## At2g28490, Vicilin-like seed storage protein At2g28490, Arabidopsis thaliana [Q9SK09]

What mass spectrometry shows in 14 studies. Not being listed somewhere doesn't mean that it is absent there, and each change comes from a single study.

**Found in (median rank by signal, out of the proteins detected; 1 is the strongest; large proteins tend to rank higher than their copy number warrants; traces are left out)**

• seed: no. 11 of 1400 (3 studies, 6 to 14)
• dry seed: no. 29 of 2800 (1 study)
• seedling: no. 990 of 4700 (7 studies, 56 to 2900)

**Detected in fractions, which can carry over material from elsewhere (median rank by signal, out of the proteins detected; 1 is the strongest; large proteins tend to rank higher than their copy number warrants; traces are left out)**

• seed, polysomes: no. 31 of 5300 (1 study)
• seed, monosomes: no. 40 of 6300 (1 study)
• germinating seed, heat-stable proteome: no. 30 of 490 (1 study)
• seed, heat-stable proteome: no. 40 of 250 (1 study)
• seedling, heat-stable proteome: no. 140 of 650 (1 study)
• hypocotyl, membranes: no. 250 of 910 (1 study)
• hypocotyl, cytosol: no. 800 of 2900 (1 study)

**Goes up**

• Cvi-0 vs Col-0, imbibed seeds, monosomal fraction [seeds of Arabidopsis thaliana accession Cvi-0 vs seeds of Arabidopsis thaliana accession Col-0]: 3.5× (n=3)
• Cvi-0 vs Col-0, imbibed seeds, polysomal fraction [seeds of Arabidopsis thaliana accession Cvi-0 vs seeds of Arabidopsis thaliana accession Col-0]: 3.5× (n=3)
• rof1 rof2 double mutant vs wild type, both at 22 °C [rof1 rof2 double mutant Arabidopsis thaliana seedlings vs wild-type Arabidopsis thaliana seedlings]: 3.7× (n=3)
• rof1 rof2 double mutant vs wild type, both after heat acclimation at 37 °C [rof1 rof2 double mutant Arabidopsis thaliana seedlings vs wild-type Arabidopsis thaliana seedlings]: 3.5× (n=3)

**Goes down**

• 48 h vs 26 h after imbibition [seeds of Arabidopsis thaliana Col-0]: 2.4× (n=3)
• 72 h vs 48 h after imbibition [seeds of Arabidopsis thaliana Col-0]: 2.1× (n=3)
• heterozygous uS10c deletion vs wild type [3-day-old Arabidopsis thaliana seedlings]: 2.7× (n=3)